Title: CDR2 Cerebellar degeneration-related protein 2 in Homo sapiens

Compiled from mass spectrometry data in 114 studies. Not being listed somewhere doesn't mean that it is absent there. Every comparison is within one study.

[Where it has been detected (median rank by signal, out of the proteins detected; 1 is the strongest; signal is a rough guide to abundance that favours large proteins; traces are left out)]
* MFM223 and MDA-MB-231 cells  rank 630 of 6900 (1 study)
* iPSC-derived retinal pigment epithelium  rank 1700 of 7600 (1 study)
* D283 Med cells  rank 2600 of 9600 (1 study)
* KM12SM cells  rank 2700 of 6700 (1 study)
* soleus muscle  rank 2700 of 5800 (1 study)
* HFFF-TERT fibroblasts (Homo sapiens with human cytomegalovirus)  rank 2900 of 5800 (1 study)
* mesenchymal stem cells  rank 3000 of 6300 (1 study)
* HFFF-TERT fibroblasts (Homo sapiens with Human betaherpesvirus 5)  rank 3200 of 7000 (2 studies, 3100 to 3300)
* fibroblasts  rank 3300 of 7600 (1 study)
* coronary artery smooth muscle cells  rank 2400 of 4000 (1 study)
* lentoid bodies  rank 3800 of 8700 (1 study)
* KM12C cells  rank 3400 of 6800 (1 study)
* SW620 cells  rank 3400 of 6800 (1 study)
* HFFF-TERT fibroblasts  rank 3500 of 6900 (2 studies, 3400 to 3600)
* HFFF-TERT fibroblasts (Homo sapiens with Vaccinia virus)  rank 3500 of 6900 (2 studies, 3200 to 3900)
* HepG2 cells  rank 3600 of 7200 (12 studies, middle half 3200 to 4600)
* SW480 cells  rank 3700 of 6900 (1 study)
* TIG-3 cells  rank 3700 of 6700 (1 study)
* ARPE-19 cells  rank 4200 of 8300 (1 study)
* foreskin fibroblasts  rank 4400 of 9000 (1 study)
* A-498 cells  rank 4100 of 7400 (1 study)
* osteosarcoma cells  rank 4100 of 7100 (1 study)
* HEK293T cells  rank 4200 of 7300 (6 studies, 2600 to 5600)
* MD55A3 cells  rank 4300 of 7700 (1 study)
* SK-MEL-28 cells  rank 5100 of 11000 (1 study)
* colon cancer cells  rank 3900 of 6100 (1 study)
* MAST109 cells  rank 4600 of 8700 (1 study)
* HaCaT cells  rank 4100 of 6600 (1 study)
* kidney tubular epithelial cells  rank 4900 of 9200 (1 study)
* MRC-5 cells (Homo sapiens with Simian adenovirus Y25 with Severe acute respiratory syndrome coronavirus 2)  rank 4000 of 5900 (1 study)
* iPSC-derived cardiomyocytes  rank 4800 of 8800 (2 studies, 2200 to 7500)
* HMC3 cells  rank 4700 of 8100 (2 studies, 4300 to 5200)
* Flp-In T-REx 293 cells  rank 4800 of 8300 (1 study)
* embryonic stem cells  rank 5100 of 9300 (2 studies, 4700 to 5500)
* MRC-5 cells  rank 4100 of 5900 (1 study)
* iPSC-derived midbrain progenitor cells  rank 4400 of 6700 (1 study)
* MCF7 cells  rank 5100 of 8900 (1 study)
* osteoblasts  rank 4600 of 7100 (1 study)
* RCC4 cells  rank 4400 of 6300 (1 study)
* bone marrow mesenchymal stem cells  rank 4700 of 7100 (1 study)
* cancer cell lines  rank 4800 of 7300 (1 study)
* Mast97 cells  rank 5200 of 8700 (1 study)
* HEK293 cells  rank 5300 of 8700 (9 studies, middle half 4700 to 5900)
* induced pluripotent stem cells  rank 4800 of 7200 (1 study)
* Huh7 cells (Homo sapiens with Severe acute respiratory syndrome coronavirus 2)  rank 5000 of 7600 (1 study)
* HAP1 cells  rank 4900 of 7300 (2 studies, 4600 to 5200)
* Huh7 cells  rank 5900 of 9800 (3 studies, 4900 to 6000)
* endothelial colony forming cells  rank 5500 of 8300 (1 study)
* U2OS cells  rank 5400 of 8000 (3 studies, 5300 to 6400)
* SNU-C5 cells  rank 5500 of 8000 (1 study)
* MEL202 R625G-DEG cells  rank 5500 of 7900 (1 study)
* MM.1S cells  rank 5600 of 8300 (1 study)
* OPM-2 cells  rank 5600 of 8100 (1 study)
* SU.86.86 cells  rank 5500 of 7900 (1 study)
* 1321N1 cells  rank 6500 of 11000 (1 study)
* IMR-90 cells  rank 5800 of 8500 (1 study)
* SNU-C5 cells (Homo sapiens with Escherichia coli)  rank 6000 of 9100 (1 study)
* lymphoma cell lines  rank 6100 of 9100 (1 study)
* HT-1080 cells  rank 6000 of 8900 (1 study)
* MDA-MB-231 cells  rank 6300 of 9500 (2 studies, 6000 to 6600)
* T-REx-293 cells  rank 6200 of 8900 (1 study)
* HCT116 cells  rank 6300 of 9000 (3 studies, 4400 to 6700)
* embryoid bodies  rank 6500 of 9500 (1 study)
* PC-3 cells  rank 6300 of 9000 (1 study)

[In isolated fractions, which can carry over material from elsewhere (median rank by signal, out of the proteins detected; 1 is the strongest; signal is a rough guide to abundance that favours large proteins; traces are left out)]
* SK-N-BE(2)-C cells, plasma membrane  rank 1400 of 4900 (1 study)

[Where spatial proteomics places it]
* actin cytoskeleton, cytosol  HEK293 cells
* cytosol, including cytoskeleton  NCI-H322 cells
* endoplasmic reticulum  HEK293 cells

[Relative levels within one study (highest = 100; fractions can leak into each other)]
* kidney cancer cell lines 100, biliary tract cancer cell lines 89, autonomic ganglia cancer cell lines 79, endometrium cancer cell lines 64, down to skin cancer cell lines 40
* HCC70 cells 100, BT-549 cells 87, HCC1954 cells 79, HCC1187 cells 76, down to MCF7 cells 45
* HCC38 cells 100, MDA-MB-157 cells 70, CAL-51 cells 67, HCC1419 cells 63, down to SUM149PT cells 43
* HPB-ALL cells 100, KARPAS-45 cells 71, Jurkat cells 67, A3 cells 65, down to COG-LL-394h cells 22
* fractions of HEK293T cells: REEP5-positive ER membrane vesicles 100, microsomes 65, whole 27

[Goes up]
* cultured human cells | STM METTL3 inhibitor vs DMSO | 1.4-fold (n=4)
* human HAP1 cells | NUP58 hypomorphic mutant clones vs empty vector control, both early passage | 1.5-fold (n=3)
* human HEK293T cells | MLN4924 vs DMSO in cysteine-free medium | 1.5-fold (n=4)
* human HFFF-TERT fibroblasts | C6L-deleted vs wild-type vaccinia virus infection (12 h) | 2.3-fold (n=3)
* human HFFF-TERT fibroblasts | MG132 (from 2 h after infection) vs no MG132, in vaccinia virus infection at 12 h | 3.2-fold (n=3)
* human Ff-I01 iPSCs differentiated into hepatocyte-like cells in 2D culture | day 7 of differentiation vs day 0 iPSCs | 1.8-fold (n=3)
* human Ff-I01 iPSCs differentiated into hepatocyte-like cells in 2D culture | day 11 of differentiation vs day 0 iPSCs | 1.6-fold (n=3)
* human Ff-I01 iPSCs differentiated into hepatocyte-like cells in 2D culture | day 13 of differentiation vs day 0 iPSCs | 1.8-fold (n=3)
* human Ff-I01 iPSCs differentiated into hepatocyte-like cells in 2D culture | day 17 of differentiation vs day 0 iPSCs | 3-fold (n=2)
* human OPM2 multiple myeloma cells | 3 nM carfilzomib (16 h) vs DMSO | 1.4-fold (n=3)
* in vitro differentiated human SGBS adipocytes | 10 µM TBBPA vs DMSO (8 days) | 2.6-fold (n=4)
* in vitro differentiated human SGBS adipocytes | 10 µM TCBPA vs DMSO (8 days) | 1.7-fold (n=4)
* human SKBR3 cells | 10-fold excess cysteine vs complete medium (24 h) | 1.8-fold (n=3)
* human SK-N-BE2 neuroblastoma cells expressing Cas9 | MPP8 knockout vs non-targeting control | quantified only in MPP8 knockout (n=3)
* human SW1222 colorectal cancer cells | acidic pH 6.4 vs pH 7.4, both in hypoxia | 1.7-fold (n=3)

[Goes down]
* cultured human cells | covalent PIN1 inhibitor CL41 vs DMSO | 1.4-fold (n=2)
* human HepG2 hepatoma cells | acetaminophen vs DMSO vehicle | 1.7-fold (n=3)
* human HFFF-TERT fibroblasts | vaccinia virus 8 h vs 18 h mock | 1.4-fold (n=3)
* human HFFF-TERT fibroblasts | vaccinia virus 12 h vs 18 h mock | 1.8-fold (n=3)
* human HFFF-TERT fibroblasts | vaccinia virus 18 h vs 18 h mock | 2.1-fold (n=3)
* human HFFF-TERT fibroblasts | vaccinia virus vs mock, both with AraC for 6 h | 1.4-fold (n=3)
* human HFFF-TERT telomerase-immortalised foreskin fibroblasts | MVA infection (4 h) vs mock-infected | 1.5-fold (n=2)
* human HFFF-TERT telomerase-immortalised foreskin fibroblasts | MVA infection (8 h) vs mock-infected | 2.1-fold (n=2)
* human HFFF-TERT telomerase-immortalised foreskin fibroblasts | MVA infection (12 h) vs mock-infected | 2.3-fold (n=2)
* human HFFF-TERT telomerase-immortalised foreskin fibroblasts | MVA infection (18 h) vs mock-infected | 2.4-fold (n=2)
* human HT-1080 fibrosarcoma cells | RSL3 vs vehicle (DMSO) | 1.4-fold (n=3)
* H9 human embryonic stem cells differentiating into induced neurons by NGN2 induction | day 1 vs day 0 of neuronal differentiation | 1.4-fold (n=2)
* H9 human embryonic stem cells differentiating into induced neurons by NGN2 induction | day 2 vs day 0 of neuronal differentiation | 1.9-fold (n=2)
* H9 human embryonic stem cells differentiating into induced neurons by NGN2 induction | day 4 vs day 0 of neuronal differentiation | 2.9-fold (n=2)
* H9 human embryonic stem cells differentiating into induced neurons by NGN2 induction | day 6 vs day 0 of neuronal differentiation | 2.1-fold (n=2); this study has 3 more such comparisons
* human KGN granulosa tumor cells | PUM2 siRNA vs non-targeting siRNA | 1.7-fold (n=3)
* human MM.1S multiple myeloma cells | YKL-06-102 (24 h) vs DMSO | 1.5-fold (n=2)
* human NB1 neuroblastoma cells | ALKAL2 with lorlatinib vs ALKAL2 alone, 24 h | 1.3-fold (n=2)
* human PANC-1 pancreatic carcinoma cells | vvDD-IL2 vaccinia virus infection vs mock | 1.3-fold (n=4)
* human ReNcell neural stem cells differentiated into neurons | day 3 vs day 0 of neuronal induction, 2D culture | 1.9-fold (n=2)
* human ReNcell neural stem cells differentiated into neurons | day 8 vs day 0 of neuronal induction, 2D culture | 1.5-fold (n=2)
* human ReNcell neural stem cells differentiated into neurons | day 3 vs day 0 of neuronal induction, 3D culture | 1.9-fold (n=2)
* human ReNcell neural stem cells differentiated into neurons | day 8 vs day 0 of neuronal induction, 3D culture | 1.7-fold (n=2)
* human ReNcell neural stem cells differentiated into neurons | day 18 vs day 0 of neuronal induction, 3D culture | 1.6-fold (n=2)
* patient-derived SU-DIPGXIII diffuse midline glioma cells | FB23-2 (8 µM, 24 h) vs DMSO | quantified only in DMSO control (n=3)

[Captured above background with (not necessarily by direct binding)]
* streptavidin pull-downs of biotinylated proteins from human cells with doxycycline-inducible TurboID fusions | RAF1 catalytic domain-TurboID vs GFP-TurboID, both in full medium | 3.9-fold (n=3)
* streptavidin pull-downs of biotinylated proteins from human cells with doxycycline-inducible TurboID fusions | RAF1 catalytic domain-TurboID vs GFP-TurboID, both serum starved for 20 h | 2.7-fold (n=3)
* streptavidin pull-downs of biotinylated proteins from human cells with doxycycline-inducible TurboID fusions | RAF1 catalytic domain-TurboID vs GFP-TurboID, both amino acid starved for 30 min | 2.7-fold (n=3)
* streptavidin pull-downs from human HEK293T (Flp-In T-REx 293) cells with tetracycline-induced expression of the biotin ligase BirA*, grown with biotin | PSMC2-BirA* pull-down vs BirA* alone | 4.8-fold (n=4)
* streptavidin pull-downs of biotinylated proteins from human HEK293T cells | APEX2-HspB2 with equimolar HspB3 vs APEX2-NLS control | 2.4-fold (n=2)
* induced regulatory T cells differentiated in culture from human umbilical cord blood CD4+ T cells | anti-HIC1 pull-down vs IgG control pull-down at 24 h | quantified only in HIC1 24 h (n=9)

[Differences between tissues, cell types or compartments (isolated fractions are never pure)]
* Homo sapiens CD4+ T cells | membrane/organelle fraction vs cytosol, resting cells | 2.7-fold higher (n=3)
* human HEK293T cells expressing cleavable epitope-tagged REEP5 | microsomes vs cell lysate | 2.2-fold higher (n=3)

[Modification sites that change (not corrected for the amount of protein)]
* S145 phosphorylation (Q01850): human PANC-1 pancreatic carcinoma cells | vvDD-IL2 vaccinia virus infection vs mock | 2-fold lower (n=4)
* S145 phosphorylation (Q01850): differentiated human SGBS adipocytes at day 12 vs human SGBS preadipocytes | differentiated adipocytes (solvent) vs preadipocytes | 8.6-fold higher (n=4)
* S311 phosphorylation (Q01850): human OVCAR5 ovarian cancer cells | cisplatin for 24 h vs untreated, V5-CT45 cells | 1.6-fold lower (n=4)
* S311 phosphorylation (Q01850): human OVCAR-8 ovarian cancer cells | brigatinib (2.5 µM, 24 h) vs untreated | 1.7-fold lower (n=3)
* S311 phosphorylation (Q01850): human PANC-1 pancreatic carcinoma cells | vvDD-IL2 vaccinia virus infection vs mock | 1.5-fold lower (n=4)
* S311 phosphorylation (Q01850): human pluripotent stem cells differentiating into cerebral organoids | 8 days vs 0 min of differentiation | 1.6-fold lower (n=4)
* S344 phosphorylation (Q01850): human BT-474 cells | 10% serum (10 min) vs untreated | 2.6-fold lower (n=4)
* S344 phosphorylation (Q01850): human ML-1 cells | 10% serum (10 min) vs untreated | 1.9-fold higher (n=4)
* S344 phosphorylation (Q01850): human retinal pigment epithelial cells | okadaic acid vs untreated | 1.4-fold higher (n=3)
* S344 phosphorylation (Q01850): human RPE-1 retinal pigment epithelial cells | DYRK1A(WT)-SFB overexpression vs parental | 2.1-fold higher (n=4)
* S344 phosphorylation (Q01850): human RPE-1 retinal pigment epithelial cells | kinase-dead DYRK1A(K188R)-SFB vs wild-type DYRK1A-SFB overexpression | 2-fold lower (n=4)
* S415 phosphorylation (Q01850): human ML-1 cells | 10% serum (10 min) vs untreated | 17-fold lower (n=4)